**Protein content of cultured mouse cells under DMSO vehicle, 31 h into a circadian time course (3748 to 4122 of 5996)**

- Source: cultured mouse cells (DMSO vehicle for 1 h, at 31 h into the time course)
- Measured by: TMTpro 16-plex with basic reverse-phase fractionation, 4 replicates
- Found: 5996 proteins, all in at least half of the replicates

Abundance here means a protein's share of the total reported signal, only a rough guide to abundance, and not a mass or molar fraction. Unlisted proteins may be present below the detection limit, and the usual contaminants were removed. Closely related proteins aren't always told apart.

Serine/threonine-protein kinase Chk2 (Chek2): 43 ppm; Echinoderm microtubule-associated protein-like 1 (Eml1): 43 ppm; Protein Wiz (Wiz): 43 ppm; Coatomer subunit epsilon (Cope): 43 ppm; Polyamine-transporting ATPase 13A3 (Atp13a3): 43 ppm; Negative elongation factor E (Nelfe): 43 ppm; 4'-phosphopantetheine phosphatase (Pank4): 43 ppm; Mediator of RNA polymerase II transcription subunit 24 (Med24): 43 ppm; Endoplasmic reticulum-Golgi intermediate compartment protein 2 (Ergic2): 43 ppm; Metallothionein-1 (Mt1): 43 ppm; cGMP-dependent protein kinase 1 (Prkg1): 43 ppm; Ganglioside-induced differentiation-associated protein 2 (Gdap2): 43 ppm; Ubiquitin carboxyl-terminal hydrolase isozyme L1 (Uchl1): 43 ppm; Ubiquitin carboxyl-terminal hydrolase 3 (Usp3): 43 ppm; Transcription factor 20 (Tcf20): 43 ppm; Conserved oligomeric Golgi complex subunit 7 (Cog7): 43 ppm; Coiled-coil domain-containing protein 127 (Ccdc127): 43 ppm; WW domain-containing transcription regulator protein 1 (Wwtr1): 43 ppm; UPF0235 protein C15orf40 homolog (Q9CRC3): 43 ppm; F-box only protein 38 (Fbxo38): 43 ppm; Protein-tyrosine sulfotransferase 1 (Tpst1): 43 ppm; DNA-directed RNA polymerase II subunit RPB3 (Polr2c): 43 ppm; Histone H1.3 (H1-3): 43 ppm.
G kinase-anchoring protein 1 (Gkap1): 43 ppm; Uroporphyrinogen-III synthase (Uros): 43 ppm; Eukaryotic translation initiation factor 4E type 2 (Eif4e2): 43 ppm; Insulin-like growth factor-binding protein 6 (Igfbp6): 43 ppm; Xaa-Pro aminopeptidase 3 (Xpnpep3): 43 ppm; Merlin (Nf2): 43 ppm; Splicing factor 3A subunit 2 (Sf3a2): 43 ppm; Uncharacterized protein KIAA1671 (Kiaa1671): 43 ppm; Calponin-1 (Cnn1): 43 ppm; Ankyrin repeat and MYND domain-containing protein 2 (Ankmy2): 43 ppm; Histone chaperone ASF1A (Asf1a): 43 ppm; A-kinase anchoring protein 17A (Akap17a): 43 ppm; NAD kinase 2, mitochondrial (Nadk2): 43 ppm; Proteasome maturation protein (Pomp): 43 ppm; Optic atrophy 3 protein homolog (Opa3): 43 ppm; Cyclin-dependent kinase 7 (Cdk7): 43 ppm; Beta-glucuronidase (Gusb): 43 ppm; BolA-like protein 1 (Bola1): 43 ppm; Three-prime repair exonuclease 1 (Trex1): 43 ppm; Telomeric repeat-binding factor 2-interacting protein 1 (Terf2ip): 43 ppm; Peroxisome assembly protein 26 (Pex26): 43 ppm; Very-long-chain (3R)-3-hydroxyacyl-CoA dehydratase 2 (Hacd2): 43 ppm; Serine/threonine-protein phosphatase PP1-alpha catalytic subunit (Ppp1ca): 42 ppm.
5-formyltetrahydrofolate cyclo-ligase (Mthfsl): 42 ppm; Serine incorporator 5 (Serinc5): 42 ppm; Haloacid dehalogenase-like hydrolase domain-containing 5 (Hdhd5): 42 ppm; Ankyrin repeat and KH domain containing 1 (Ankhd1): 42 ppm; Septin-5 (Septin5): 42 ppm; Zinc finger protein 503 (Znf503): 42 ppm; 2-hydroxyacyl-CoA lyase 1 (Hacl1): 42 ppm; UBX domain-containing protein 7 (Ubxn7): 42 ppm; Mitochondrial import inner membrane translocase subunit TIM14 (Dnajc19): 42 ppm; Cysteine protease ATG4B (Atg4b): 42 ppm; ADP-ribosylation factor 4 (Arf4): 42 ppm; Lysosomal cobalamin transport escort protein LMBD1 (Lmbrd1): 42 ppm; Macrophage-stimulating protein receptor (Mst1r): 42 ppm; Protein phosphatase inhibitor 2 (Ppp1r2): 42 ppm; U3 small nucleolar ribonucleoprotein protein IMP4 (Imp4): 42 ppm; Protein mono-ADP-ribosyltransferase PARP12 (Parp12): 42 ppm; Double-strand break repair protein MRE11 (Mre11): 42 ppm; Ran-binding protein 10 (Ranbp10): 42 ppm; Translocating chain-associated membrane protein 2 (Tram2): 42 ppm; E3 ubiquitin-protein ligase RNF114 (Rnf114): 42 ppm; DDB1- and CUL4-associated factor 7 (Dcaf7): 42 ppm; Hydroxyacid-oxoacid transhydrogenase, mitochondrial (Adhfe1): 42 ppm; General transcription factor 3C polypeptide 4 (Gtf3c4): 42 ppm.
Rho GDP-dissociation inhibitor 2 (Arhgdib): 42 ppm; Protein MIX23 (Mix23): 42 ppm; COMM domain-containing protein 5 (Commd5): 42 ppm; Protein FAM76B (Fam76b): 42 ppm; RNA polymerase II-associated factor 1 homolog (Paf1): 42 ppm; Homer protein homolog 3 (Homer3): 42 ppm; ATP-dependent DNA/RNA helicase DHX36 (Dhx36): 42 ppm; Peroxisomal biogenesis factor 3 (Pex3): 42 ppm; tRNA (guanine(37)-N(1))-methyltransferase (Trmt5): 42 ppm; Calcium-activated chloride channel regulator 3A-1 (Clca3a1): 41 ppm; CTP synthase 2 (Ctps2): 41 ppm; Beta-chimaerin (Chn2): 41 ppm; Leucine-rich repeat-containing protein 58 (Lrrc58): 41 ppm; ADP-ribosylhydrolase ARH3 (Adprs): 41 ppm; Diacylglycerol lipase-beta (Daglb): 41 ppm; Beta-1,4-glucuronyltransferase 1 (B4gat1): 41 ppm; Sodium/myo-inositol cotransporter (Slc5a3): 41 ppm; Peroxisomal 2,4-dienoyl-CoA reductase [(3E)-enoyl-CoA-producing] (Decr2): 41 ppm; UDP-glucose:glycoprotein glucosyltransferase 1 (Uggt2): 41 ppm; Integrin-linked kinase-associated serine/threonine phosphatase 2C (Ilkap): 41 ppm; SR-related and CTD-associated factor 8 (Scaf8): 41 ppm; Multiple inositol polyphosphate phosphatase 1 (Minpp1): 41 ppm; DNA polymerase beta (Polb): 41 ppm.
E3 ubiquitin-protein ligase HECTD3 (Hectd3): 41 ppm; Alpha-1,3-mannosyl-glycoprotein 4-beta-N-acetylglucosaminyltransferase B (Mgat4b): 41 ppm; Beta-1,3-glucosyltransferase (B3glct): 41 ppm; Twinfilin-2 (Twf2): 41 ppm; Heparan-alpha-glucosaminide N-acetyltransferase (Hgsnat): 41 ppm; ATPase WRNIP1 (Wrnip1): 41 ppm; Selenoprotein K (Selenok): 41 ppm; Ubiquitin carboxyl-terminal hydrolase 48 (Usp48): 41 ppm; Proteasome subunit beta type-10 (Psmb10): 41 ppm; TGF-beta receptor type-2 (Tgfbr2): 41 ppm; Vacuolar protein sorting-associated protein 16 homolog (Vps16): 41 ppm; ATP-binding cassette sub-family B member 10, mitochondrial (Abcb10): 41 ppm; Tyrosine-protein kinase FRK (Frk): 41 ppm; Protein KTI12 homolog (Kti12): 41 ppm; Lipid droplet-regulating VLDL assembly factor AUP1 (Aup1): 41 ppm; T-lymphocyte activation antigen CD80 (Cd80): 41 ppm; Pre-B-cell leukemia transcription factor 1 (Pbx1): 41 ppm; Leucine-rich repeat-containing protein 57 (Lrrc57): 41 ppm; Dymeclin (Dym): 41 ppm; BET1-like protein (Bet1l): 41 ppm; Notchless protein homolog 1 (Nle1): 41 ppm; BH3-interacting domain death agonist (Bid): 41 ppm; NPC intracellular cholesterol transporter 1 (Npc1): 41 ppm.
Something about silencing protein 10 (Utp3): 41 ppm; Mevalonate kinase (Mvk): 40 ppm; Partitioning defective 6 homolog beta (Pard6b): 40 ppm; Probable ATP-dependent RNA helicase DDX27 (Ddx27): 40 ppm; Receptor-binding cancer antigen expressed on SiSo cells (Ebag9): 40 ppm; Active regulator of SIRT1 (Rps19bp1): 40 ppm; Ataxin-1 (Atxn1): 40 ppm; Tumor necrosis factor receptor superfamily member 23 (Tnfrsf23): 40 ppm; TSC22 domain family protein 3 (Tsc22d3): 40 ppm; Zinc finger protein 830 (Znf830): 40 ppm; Small ribosomal subunit protein mS40 (Mrps18b): 40 ppm; Bifunctional apoptosis regulator (Bfar): 40 ppm; Phosphatidylinositide phosphatase SAC2 (Inpp5f): 40 ppm; Phosphatidylinositol 4-phosphate 5-kinase type-1 alpha (Pip5k1a): 40 ppm; Serine/threonine-protein kinase greatwall (Mastl): 40 ppm; Histone-lysine N-methyltransferase SETD7 (Setd7): 40 ppm; CUGBP Elav-like family member 1 (Celf1): 40 ppm; Guided entry of tail-anchored proteins factor CAMLG (Camlg): 40 ppm; Receptor-type tyrosine-protein phosphatase S (Ptprs): 40 ppm; General transcription factor IIH subunit 4 (Gtf2h4): 40 ppm; Solute carrier family 15 member 4 (Slc15a4): 40 ppm; ATP-binding cassette sub-family D member 1 (Abcd1): 40 ppm; Thiosulfate sulfurtransferase/rhodanese-like domain-containing protein 2 (Tstd2): 40 ppm.
RING-type E3 ubiquitin-protein ligase PPIL2 (Ppil2): 40 ppm; Protein S100-A16 (S100a16): 40 ppm; CDP-diacylglycerol--inositol 3-phosphatidyltransferase (Cdipt): 40 ppm; Deoxyhypusine hydroxylase (Dohh): 40 ppm; Mitochondrial dicarboxylate carrier (Slc25a10): 40 ppm; Phospholipid-transporting ATPase ABCA3 (Abca3): 40 ppm; 2-aminoethanethiol dioxygenase (Ado): 40 ppm; Armadillo repeat-containing protein 8 (Armc8): 39 ppm; SAM and SH3 domain-containing protein 1 (Sash1): 39 ppm; RISC-loading complex subunit TARBP2 (Tarbp2): 39 ppm; Large ribosomal subunit protein mL37 (Mrpl37): 39 ppm; 2'-5'-oligoadenylate synthase-like protein 1 (Oasl1): 39 ppm; Serine hydroxymethyltransferase, cytosolic (Shmt1): 39 ppm; RNA-binding protein 5 (Rbm5): 39 ppm; Methylenetetrahydrofolate reductase (NADPH) (Mthfr): 39 ppm; LRRN4 C-terminal-like protein (Lrrn4cl): 39 ppm; Plasma alpha-L-fucosidase (Fuca2): 39 ppm; Serine/threonine-protein kinase LATS1 (Lats1): 39 ppm; U4/U6.U5 small nuclear ribonucleoprotein 27 kDa protein (Snrnp27): 39 ppm; Protein O-mannosyl-transferase TMTC4 (Tmtc4): 39 ppm; Caspase-8 (Casp8): 39 ppm; Acyl-CoA desaturase 3 (Scd3): 39 ppm; BRI3-binding protein (Bri3bp): 39 ppm.
E3 ubiquitin-protein ligase PDZRN3 (Pdzrn3): 39 ppm; Mediator of RNA polymerase II transcription subunit 16 (Med16): 39 ppm; Plexin domain-containing protein 2 (Plxdc2): 39 ppm; Biotinidase (Btd): 39 ppm; SH3 domain-containing kinase-binding protein 1 (Sh3kbp1): 39 ppm; WD repeat-containing protein 55 (Wdr55): 39 ppm; Interferon alpha/beta receptor 2 (Ifnar2): 39 ppm; Platelet-activating factor acetylhydrolase IB subunit alpha2 (Pafah1b2): 39 ppm; NADH-ubiquinone oxidoreductase chain 2 (mt-Nd2): 39 ppm; Serine hydrolase-like protein (Serhl): 39 ppm; Mitochondrial tRNA-specific 2-thiouridylase 1 (Trmu): 39 ppm; ADP-ribosylation factor-related protein 1 (Arfrp1): 39 ppm; Testis development-related protein (Tdrp): 39 ppm; Predicted gene 7694 (Gm7694): 39 ppm; Endothelin-converting enzyme 1 (Ece1): 39 ppm; Prolyl-tRNA synthetase associated domain-containing protein 1 (Prorsd1): 39 ppm; TNF receptor-associated factor 3 (Traf3): 39 ppm; Large ribosomal subunit protein uL2m (Mrpl2): 39 ppm; Eukaryotic translation initiation factor 4E transporter (Eif4enif1): 39 ppm; Round spermatid basic protein 1-like (Rsbn1l): 38 ppm; Bifunctional polynucleotide phosphatase/kinase (Pnkp): 38 ppm; Protein Smaug homolog 2 (Samd4b): 38 ppm; Chromodomain-helicase-DNA-binding protein 1 (Chd1): 38 ppm.
Cyclin-T1 (Ccnt1): 38 ppm; Sodium-coupled neutral amino acid symporter 1 (Slc38a1): 38 ppm; Glucose-induced degradation protein 8 homolog (Gid8): 38 ppm; Exosome complex component RRP41 (Exosc4): 38 ppm; Gamma-taxilin (Txlng): 38 ppm; Serine/threonine-protein kinase RIO3 (Riok3): 38 ppm; Serine/arginine-rich splicing factor 9 (Srsf9): 38 ppm; Very long chain fatty acid elongase 1 (Elovl1): 38 ppm; Nuclear transcription factor, X-box binding-like 1 (Nfxl1): 38 ppm; Ceramide synthase 2 (Cers2): 38 ppm; GDP-fucose protein O-fucosyltransferase 1 (Pofut1): 38 ppm; Ras-related protein Rab-28 (Rab28): 38 ppm; Regulator of microtubule dynamics protein 2 (Rmdn2): 38 ppm; Mitogen-activated protein kinase kinase kinase 7 (Map3k7): 38 ppm; LIM domain-binding protein 1 (Ldb1): 38 ppm; Transport and Golgi organization protein 6 homolog (Tango6): 38 ppm; Mitochondrial import inner membrane translocase subunit Tim17-B (Timm17b): 38 ppm; Retinoic acid-induced protein 1 (Rai1): 38 ppm; Serine/arginine-rich splicing factor 2 (Srsf2): 38 ppm; Biogenesis of lysosome-related organelles complex 1 subunit 4 (Bloc1s4): 38 ppm; Large ribosomal subunit protein bL28m (Mrpl28): 38 ppm; Serine/threonine-protein kinase VRK2 (Vrk2): 38 ppm; Protein DENND6A (Dennd6a): 37 ppm.
YLP motif-containing protein 1 (Ylpm1): 37 ppm; Glutamyl-tRNA(Gln) amidotransferase subunit A, mitochondrial (Qrsl1): 37 ppm; Probable leucine--tRNA ligase, mitochondrial (Lars2): 37 ppm; Vasorin (Vasn): 37 ppm; RNA-binding protein Musashi homolog 2 (Msi2): 37 ppm; NAD-dependent protein deacetylase sirtuin-2 (Sirt2): 37 ppm; Succinate-semialdehyde dehydrogenase, mitochondrial (Aldh5a1): 37 ppm; tRNA N6-adenosine threonylcarbamoyltransferase (Osgep): 37 ppm; SLAIN motif-containing protein 2 (Slain2): 37 ppm; Carbonic anhydrase 12 (Ca12): 37 ppm; Wilms tumor protein homolog (Wt1): 37 ppm; RNA-binding protein 4 (Rbm4): 37 ppm; TBC1 domain family member 24 (Tbc1d24): 37 ppm; Coactosin-like protein (Cotl1): 37 ppm; Aldehyde dehydrogenase family 16 member A1 (Aldh16a1): 37 ppm; Probable RNA polymerase II nuclear localization protein SLC7A6OS (Slc7a6os): 37 ppm; ATP-binding cassette sub-family C member 4 (Abcc4): 37 ppm; Ribonuclease P protein subunit p38 (Rpp38): 37 ppm; Serine/threonine-protein kinase 4 (Stk4): 37 ppm; Atlastin-2 (Atl2): 37 ppm; Small ribosomal subunit protein mS22 (Mrps22): 37 ppm; Actin-related protein 2/3 complex subunit 1A (Arpc1a): 37 ppm; Oxaloacetate tautomerase Fahd2a, mitochondrial (Fahd2a): 37 ppm.
THO complex subunit 7 homolog (Thoc7): 37 ppm; Tissue alpha-L-fucosidase (Fuca1): 37 ppm; 3-keto-steroid reductase/17-beta-hydroxysteroid dehydrogenase 7 (Hsd17b7): 37 ppm; Protein FAM193A (Fam193a): 37 ppm; NADH dehydrogenase [ubiquinone] 1 beta subcomplex subunit 8, mitochondrial (Ndufb8): 37 ppm; CDKN1A interacting zinc finger protein 1 (Ciz1): 37 ppm; Pseudouridylate synthase 1 homolog (Pus1): 36 ppm; MyoD family inhibitor domain-containing protein (Mdfic): 36 ppm; DDB1- and CUL4-associated factor 5 (Dcaf5): 36 ppm; Interleukin-18 (Il18): 36 ppm; BSD domain-containing protein 1 (Bsdc1): 36 ppm; tRNA-dihydrouridine(47) synthase [NAD(P)(+)]-like (Dus3l): 36 ppm; Active breakpoint cluster region-related protein (Abr): 36 ppm; Stromal membrane-associated protein 2 (Smap2): 36 ppm; H-2 class I histocompatibility antigen, L-D alpha chain (H2-L): 36 ppm; Integrator complex subunit 13 (IntS13): 36 ppm; Thioredoxin reductase-like selenoprotein T (Selenot): 36 ppm; DNA-directed RNA polymerase III subunit RPC2 (Polr3b): 36 ppm; WD repeat-containing protein 43 (Wdr43): 36 ppm; Inactive phospholipase C-like protein 1 (Plcl1): 36 ppm; Splicing factor 3B subunit 4 (Sf3b4): 36 ppm; Tensin-2 (Tns2): 36 ppm; Large ribosomal subunit protein uL14m (Mrpl14): 36 ppm.
Dynein light chain 2, cytoplasmic (Dynll2): 36 ppm; Transmembrane protein 201 (Tmem201): 36 ppm; FAST kinase domain-containing protein 2, mitochondrial (Fastkd2): 36 ppm; Putative ATP-dependent RNA helicase DHX57 (Dhx57): 36 ppm; Probable ATP-dependent RNA helicase DDX47 (Ddx47): 36 ppm; Protein tweety homolog 2 (Ttyh2): 36 ppm; Syndecan-2 (Sdc2): 36 ppm; Single-stranded DNA-binding protein 3 (Ssbp3): 36 ppm; WW domain-binding protein 11 (Wbp11): 36 ppm; Exportin-4 (Xpo4): 36 ppm; Nuclear receptor coactivator 4 (Ncoa4): 36 ppm; Thioredoxin domain-containing protein 17 (Txndc17): 36 ppm; Chromodomain-helicase-DNA-binding protein 8 (Chd8): 36 ppm; Alpha-globin transcription factor CP2 (Tfcp2): 36 ppm; NF-kappa-B-repressing factor (Nkrf): 36 ppm; Splicing regulator SDE2 (Sde2): 36 ppm; Ribosomal RNA-processing protein 7 homolog A (Rrp7a): 36 ppm; Target of rapamycin complex 2 subunit MAPKAP1 (Mapkap1): 35 ppm; WD repeat-containing protein 75 (Wdr75): 35 ppm; E3 ubiquitin-protein ligase SHPRH (Shprh): 35 ppm; Immunoglobulin superfamily member 8 (Igsf8): 35 ppm; MIF4G domain-containing protein (Mif4gd): 35 ppm; Large ribosomal subunit protein mL45 (Mrpl45): 35 ppm.
AT-rich interactive domain-containing protein 4B (Arid4b): 35 ppm; Villin-like protein (Vill): 35 ppm; Zinc finger protein 62 (Zfp62): 35 ppm; Palmitoyltransferase ZDHHC3 (Zdhhc3): 35 ppm; Target of EGR1 protein 1 (Toe1): 35 ppm; Vesicle transport through interaction with t-SNAREs homolog 1A (Vti1a): 35 ppm; Glucosamine 6-phosphate N-acetyltransferase (Gnpnat1): 35 ppm; Carbohydrate sulfotransferase 12 (Chst12): 35 ppm; AP-4 complex accessory subunit RUSC2 (Rusc2): 35 ppm; Ras-related protein Rab-2B (Rab2b): 35 ppm; Phosphofurin acidic cluster sorting protein 2 (Pacs2): 35 ppm; GTP cyclohydrolase 1 (Gch1): 35 ppm; Syntaxin-6 (Stx6): 35 ppm; Sialidase-1 (Neu1): 35 ppm; Adipocyte enhancer-binding protein 1 (Aebp1): 35 ppm; Nucleoporin NUP42 (Nup42): 35 ppm; PHD finger-like domain-containing protein 5A (Phf5a): 35 ppm; COMM domain-containing protein 6 (Commd6): 35 ppm; Ephrin-A5 (Efna5): 35 ppm; Protein Hook homolog 2 (Hook2): 35 ppm; CCR4-NOT transcription complex subunit 9 (Cnot9): 35 ppm; Protein ITPRID2 (Itprid2): 35 ppm; Complement C1q tumor necrosis factor-related protein 1 (C1qtnf1): 35 ppm.
Peroxiredoxin-4 (Prdx4): 35 ppm; Inhibitor of nuclear factor kappa-B kinase subunit beta (Ikbkb): 35 ppm; Protein virilizer homolog (Virma): 35 ppm; General transcription factor IIE subunit 2 (Gtf2e2): 35 ppm; Palmitoyltransferase ZDHHC5 (Zdhhc5): 35 ppm; Ubiquinone biosynthesis monooxygenase COQ6, mitochondrial (Coq6): 35 ppm; ADP-ribosylation factor-like protein 1 (Arl1): 35 ppm; Membrane-associated phosphatidylinositol transfer protein 2 (Pitpnm2): 35 ppm; Nucleolar protein 11 (Nol11): 35 ppm; Egl nine homolog 1 (Egln1): 35 ppm; Translation machinery-associated protein 16 (Tma16): 34 ppm; Disheveled-associated activator of morphogenesis 1 (Daam1): 34 ppm; ADP-ribosylation factor-like protein 2 (Arl2): 34 ppm; Nesprin-3 (Syne3): 34 ppm; Transcription initiation factor TFIID subunit 12 (Taf12): 34 ppm; Ubiquitin-conjugating enzyme E2 Z (Ube2z): 34 ppm; Methionine synthase (Mtr): 34 ppm; DmX-like protein 1 (Dmxl1): 34 ppm; Autophagy protein 5 (Atg5): 34 ppm; Pleckstrin homology domain-containing family A member 2 (Plekha2): 34 ppm; Protein LLP homolog (Llph): 34 ppm; BLOC-1-related complex subunit 8 (Borcs8): 34 ppm; Peroxidasin homolog (Pxdn): 34 ppm.
Bis(5'-adenosyl)-triphosphatase enpp4 (Enpp4): 34 ppm; Zinc finger protein 428 (Znf428): 34 ppm; 2-phosphoxylose phosphatase 1 (Pxylp1): 34 ppm; mRNA decay activator protein ZFP36L2 (Zfp36l2): 34 ppm; Phospholipid scramblase 3 (Plscr3): 34 ppm; Huntingtin-interacting protein 1-related protein (Hip1r): 34 ppm; DNA repair protein complementing XP-C cells homolog (Xpc): 34 ppm; Dr1-associated corepressor (Drap1): 34 ppm; Galactosylgalactosylxylosylprotein 3-beta-glucuronosyltransferase 3 (B3gat3): 34 ppm; Nuclear envelope integral membrane protein 1 (Nemp1): 34 ppm; Protein kinase C and casein kinase II substrate protein 3 (Pacsin3): 34 ppm; Ubiquitin carboxyl-terminal hydrolase 45 (Usp45): 34 ppm; WD and tetratricopeptide repeats protein 1 (Wdtc1): 34 ppm; Rho family-interacting cell polarization regulator 1 (Ripor1): 34 ppm; Mitochondrial inner membrane protein OXA1L (Oxa1l): 34 ppm; Collagen alpha-1(VIII) chain (Col8a1): 34 ppm; Vacuolar protein sorting-associated protein 37C (Vps37c): 34 ppm; Heat shock factor-binding protein 1 (Hsbp1): 34 ppm; ATP-dependent RNA helicase DHX58 (Dhx58): 34 ppm; Polyhomeotic-like protein 3 (Phc3): 34 ppm; Transcription factor p65 (Rela): 34 ppm; CXXC-type zinc finger protein 1 (Cxxc1): 34 ppm; N-acylglucosamine 2-epimerase (Renbp): 34 ppm.
Pumilio homolog 1 (Pum1): 34 ppm; Gamma-tubulin complex component 2 (Tubgcp2): 34 ppm; KICSTOR complex protein ITFG2 (Itfg2): 34 ppm; Sideroflexin-5 (Sfxn5): 34 ppm; Protein crumbs homolog 2 (Crb2): 34 ppm; Ribose-phosphate pyrophosphokinase 1 (Prps1l3): 34 ppm; N-chimaerin (Chn1): 34 ppm; Protein PAT1 homolog 1 (Patl1): 33 ppm; Protein YIF1B (Yif1b): 33 ppm; FERM domain-containing protein 4B (Frmd4b): 33 ppm; NK-tumor recognition protein (Nktr): 33 ppm; Integral membrane protein 2C (Itm2c): 33 ppm; E3 ubiquitin-protein ligase AMFR (Amfr): 33 ppm; Trophoblast glycoprotein (Tpbg): 33 ppm; Netrin receptor UNC5B (Unc5b): 33 ppm; Methyl-CpG-binding domain protein 1 (Mbd1): 33 ppm; Trafficking protein particle complex subunit 5 (Trappc5): 33 ppm; Putative GTP-binding protein 6 (Gtpbp6): 33 ppm; Very long chain fatty acid elongase 5 (Elovl5): 33 ppm; Cilia- and flagella-associated protein 36 (Cfap36): 33 ppm; E3 ubiquitin-protein ligase XIAP (Xiap): 33 ppm; Beta-arrestin-1 (Arrb1): 33 ppm; Rab11 family-interacting protein 1 (Rab11fip1): 33 ppm.
Protein YIPF1 (Yipf1): 33 ppm; Sorting nexin-33 (Snx33): 33 ppm; DDRGK domain-containing protein 1 (Ddrgk1): 33 ppm; AP-1 complex subunit gamma-like 2 (Ap1g2): 33 ppm; Calcium uniporter regulatory subunit MCUb, mitochondrial (Mcub): 33 ppm; Raftlin (Rftn1): 33 ppm; Enhancer of mRNA-decapping protein 3 (Edc3): 33 ppm.